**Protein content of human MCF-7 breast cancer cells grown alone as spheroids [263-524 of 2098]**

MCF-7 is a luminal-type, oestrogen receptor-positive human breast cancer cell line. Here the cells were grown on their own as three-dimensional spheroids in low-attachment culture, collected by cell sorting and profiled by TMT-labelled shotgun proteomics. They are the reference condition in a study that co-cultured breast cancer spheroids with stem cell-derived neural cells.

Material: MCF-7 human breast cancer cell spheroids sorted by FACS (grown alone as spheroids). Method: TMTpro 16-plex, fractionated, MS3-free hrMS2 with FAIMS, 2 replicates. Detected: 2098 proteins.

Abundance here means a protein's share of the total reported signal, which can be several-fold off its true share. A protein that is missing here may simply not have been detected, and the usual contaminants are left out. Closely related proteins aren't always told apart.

| Rank | Gene | Share (%) |
| --- | --- | --- |
| 263 | SF3B2 | 0.084 |
| 264 | WDR1 | 0.084 |
| 265 | ANP32A | 0.084 |
| 266 | H2AX | 0.083 |
| 267 | HNRNPD | 0.083 |
| 268 | PSMD1 | 0.083 |
| 269 | FKBP3 | 0.083 |
| 270 | HEXA | 0.083 |
| 271 | GLUD1 | 0.083 |
| 272 | MDH1 | 0.082 |
| 273 | PDCD6 | 0.082 |
| 274 | CCT4 | 0.082 |
| 275 | NAMPT | 0.082 |
| 276 | RPS9 | 0.082 |
| 277 | ACTR2 | 0.081 |
| 278 | PSMD10 | 0.081 |
| 279 | SNRPB | 0.081 |
| 280 | SFN | 0.08 |
| 281 | PSMD11 | 0.079 |
| 282 | CNBP | 0.078 |
| 283 | SRRM2 | 0.078 |
| 284 | RAD23B | 0.078 |
| 285 | BAG6 | 0.078 |
| 286 | RPS17 | 0.078 |
| 287 | SNRNP200 | 0.078 |
| 288 | GARS1 | 0.077 |
| 289 | KPNB1 | 0.077 |
| 290 | GMPS | 0.077 |
| 291 | RAB1A | 0.077 |
| 292 | CSRP1 | 0.077 |
| 293 | CLIC4 | 0.077 |
| 294 | YWHAB | 0.077 |
| 295 | PPP2R1A | 0.077 |
| 296 | RCC2 | 0.076 |
| 297 | CACYBP | 0.076 |
| 298 | GNPNAT1 | 0.076 |
| 299 | EPRS1 | 0.076 |
| 300 | DSTN | 0.076 |
| 301 | PDLIM1 | 0.075 |
| 302 | RNPEP | 0.075 |
| 303 | ERO1A | 0.075 |
| 304 | RPLP0 | 0.075 |
| 305 | GLB1 | 0.074 |
| 306 | MCCC2 | 0.074 |
| 307 | TUBB4B | 0.074 |
| 308 | HARS1 | 0.074 |
| 309 | HSD17B4 | 0.074 |
| 310 | EIF2S1 | 0.074 |
| 311 | EWSR1 | 0.074 |
| 312 | DPY30 | 0.074 |
| 313 | BOLA2 | 0.074 |
| 314 | PSMD12 | 0.074 |
| 315 | DDT | 0.074 |
| 316 | TPD52L2 | 0.074 |
| 317 | SSRP1 | 0.074 |
| 318 | SNRPD3 | 0.073 |
| 319 | PSMA6 | 0.073 |
| 320 | NONO | 0.073 |
| 321 | RPS2 | 0.072 |
| 322 | CPNE3 | 0.072 |
| 323 | SRSF9 | 0.072 |
| 324 | KHDRBS1 | 0.071 |
| 325 | PCBP1 | 0.071 |
| 326 | SPR | 0.07 |
| 327 | OGDH | 0.07 |
| 328 | PRPF19 | 0.07 |
| 329 | HDLBP | 0.069 |
| 330 | FDPS | 0.069 |
| 331 | EFTUD2 | 0.069 |
| 332 | CCT3 | 0.069 |
| 333 | PRDX4 | 0.069 |
| 334 | PLBD2 | 0.069 |
| 335 | FKBP5 | 0.069 |
| 336 | BZW1 | 0.068 |
| 337 | MYL6 | 0.068 |
| 338 | ISOC1 | 0.068 |
| 339 | EIF4G1 | 0.067 |
| 340 | NANS | 0.067 |
| 341 | EIF3A | 0.067 |
| 342 | GLRX3 | 0.067 |
| 343 | RBM8A | 0.067 |
| 344 | GOT2 | 0.066 |
| 345 | PSMA7 | 0.066 |
| 346 | SNX12 | 0.065 |
| 347 | RPL4 | 0.065 |
| 348 | UGP2 | 0.065 |
| 349 | HNRNPH1 | 0.065 |
| 350 | DARS1 | 0.065 |
| 351 | RNASET2 | 0.064 |
| 352 | PSMC6 | 0.064 |
| 353 | SFPQ | 0.064 |
| 354 | RBM4 | 0.064 |
| 355 | TSN | 0.064 |
| 356 | COPG1 | 0.063 |
| 357 | PYGL | 0.063 |
| 358 | HADHA | 0.063 |
| 359 | HNRNPUL1 | 0.063 |
| 360 | CDC37 | 0.063 |
| 361 | VCL | 0.062 |
| 362 | ELAPOR1 | 0.062 |
| 363 | PPA2 | 0.062 |
| 364 | TPM3 | 0.062 |
| 365 | CBR1 | 0.061 |
| 366 | SRI | 0.061 |
| 367 | ERP44 | 0.061 |
| 368 | PFKP | 0.061 |
| 369 | DNAJB1 | 0.061 |
| 370 | DLST | 0.06 |
| 371 | DPYSL2 | 0.06 |
| 372 | DDX6 | 0.06 |
| 373 | TBCA | 0.06 |
| 374 | CAPN2 | 0.06 |
| 375 | EIF3I | 0.06 |
| 376 | YARS1 | 0.06 |
| 377 | RPL7A | 0.06 |
| 378 | ARMT1 | 0.06 |
| 379 | TARS1 | 0.06 |
| 380 | TBCB | 0.06 |
| 381 | GSPT1 | 0.059 |
| 382 | PCK2 | 0.059 |
| 383 | PSMD2 | 0.059 |
| 384 | DLD | 0.059 |
| 385 | SF3A3 | 0.059 |
| 386 | RPLP2 | 0.058 |
| 387 | ISCA1 | 0.058 |
| 388 | PSMC4 | 0.058 |
| 389 | NAGK | 0.058 |
| 390 | HSPA6 | 0.058 |
| 391 | GSTO1 | 0.058 |
| 392 | PDXK | 0.058 |
| 393 | HUWE1 | 0.058 |
| 394 | QARS1 | 0.057 |
| 395 | FH | 0.057 |
| 396 | PRDX3 | 0.057 |
| 397 | ANXA6 | 0.057 |
| 398 | ESD | 0.057 |
| 399 | RPS7 | 0.056 |
| 400 | CMPK1 | 0.056 |
| 401 | C1QBP | 0.056 |
| 402 | NUTF2 | 0.056 |
| 403 | CLINT1 | 0.056 |
| 404 | PRPF8 | 0.056 |
| 405 | STMN1 | 0.056 |
| 406 | RPS16 | 0.056 |
| 407 | HNRNPUL2 | 0.056 |
| 408 | LTA4H | 0.056 |
| 409 | ARF4 | 0.056 |
| 410 | DNM2 | 0.055 |
| 411 | RUVBL2 | 0.055 |
| 412 | GSR | 0.055 |
| 413 | CPSF6 | 0.055 |
| 414 | PPP2CA | 0.055 |
| 415 | ADK | 0.055 |
| 416 | SRSF4 | 0.054 |
| 417 | NUDT5 | 0.054 |
| 418 | PFKL | 0.054 |
| 419 | SNRPD2 | 0.054 |
| 420 | NUDC | 0.054 |
| 421 | DIAPH1 | 0.054 |
| 422 | GET3 | 0.054 |
| 423 | VARS1 | 0.054 |
| 424 | PDHB | 0.054 |
| 425 | TKFC | 0.053 |
| 426 | CTSA | 0.053 |
| 427 | G3BP1 | 0.053 |
| 428 | ME1 | 0.053 |
| 429 | CLTB | 0.053 |
| 430 | S100P | 0.052 |
| 431 | ACIN1 | 0.052 |
| 432 | GAA | 0.052 |
| 433 | RDX | 0.052 |
| 434 | NSF | 0.052 |
| 435 | RPL38 | 0.052 |
| 436 | STARD10 | 0.052 |
| 437 | MAT2A | 0.051 |
| 438 | CAPZA2 | 0.051 |
| 439 | S100A13 | 0.051 |
| 440 | KARS1 | 0.051 |
| 441 | ELOB | 0.051 |
| 442 | PSMA1 | 0.051 |
| 443 | DCTN2 | 0.051 |
| 444 | ENSA | 0.051 |
| 445 | GPX4 | 0.051 |
| 446 | COPE | 0.051 |
| 447 | MYH14 | 0.051 |
| 448 | TST | 0.051 |
| 449 | CCT6A | 0.051 |
| 450 | AK2 | 0.051 |
| 451 | SEC31A | 0.051 |
| 452 | RPS13 | 0.05 |
| 453 | CLTA | 0.05 |
| 454 | BCL2L2 | 0.05 |
| 455 | ALDH6A1 | 0.05 |
| 456 | TUBB | 0.05 |
| 457 | DECR1 | 0.05 |
| 458 | PSMB1 | 0.049 |
| 459 | ECH1 | 0.049 |
| 460 | CAD | 0.049 |
| 461 | APEX1 | 0.049 |
| 462 | UBE2V1 | 0.049 |
| 463 | SF3B1 | 0.049 |
| 464 | ACO2 | 0.049 |
| 465 | PHGDH | 0.049 |
| 466 | PPM1G | 0.049 |
| 467 | CTSB | 0.048 |
| 468 | PFDN6 | 0.048 |
| 469 | MAGOHB | 0.048 |
| 470 | ALDH7A1 | 0.048 |
| 471 | LARS1 | 0.048 |
| 472 | GTF2I | 0.048 |
| 473 | SOD1 | 0.048 |
| 474 | RPL7 | 0.048 |
| 475 | RPS3A | 0.048 |
| 476 | TNPO1 | 0.048 |
| 477 | VPS35 | 0.048 |
| 478 | CAST | 0.048 |
| 479 | CSDE1 | 0.047 |
| 480 | EIF2S3 | 0.047 |
| 481 | USP5 | 0.047 |
| 482 | BANF1 | 0.047 |
| 483 | NAP1L4 | 0.047 |
| 484 | RAB11B | 0.046 |
| 485 | BLVRA | 0.046 |
| 486 | ECHS1 | 0.046 |
| 487 | JPT2 | 0.046 |
| 488 | DCTN1 | 0.046 |
| 489 | KYNU | 0.046 |
| 490 | SRSF10 | 0.046 |
| 491 | EIF2S2 | 0.046 |
| 492 | VPS29 | 0.046 |
| 493 | MYH10 | 0.046 |
| 494 | ACOT7 | 0.046 |
| 495 | PNP | 0.046 |
| 496 | PNPO | 0.045 |
| 497 | LDHB | 0.045 |
| 498 | MAPK3 | 0.045 |
| 499 | DDX3X | 0.045 |
| 500 | MAPRE1 | 0.045 |
| 501 | EIF5 | 0.044 |
| 502 | GCN1 | 0.044 |
| 503 | XPO1 | 0.044 |
| 504 | EEA1 | 0.044 |
| 505 | EEF1B2 | 0.044 |
| 506 | TPD52 | 0.044 |
| 507 | PSMD13 | 0.044 |
| 508 | RPS19 | 0.044 |
| 509 | PAFAH1B1 | 0.044 |
| 510 | PSMC2 | 0.043 |
| 511 | ACAA1 | 0.043 |
| 512 | USP7 | 0.043 |
| 513 | EIF3M | 0.043 |
| 514 | AGR3 | 0.043 |
| 515 | HMGCS1 | 0.043 |
| 516 | GART | 0.043 |
| 517 | RPL15 | 0.043 |
| 518 | MARS1 | 0.042 |
| 519 | DBNL | 0.042 |
| 520 | DHX15 | 0.042 |
| 521 | RAB14 | 0.042 |
| 522 | PSME3 | 0.042 |
| 523 | VASP | 0.042 |
| 524 | AP1G1 | 0.041 |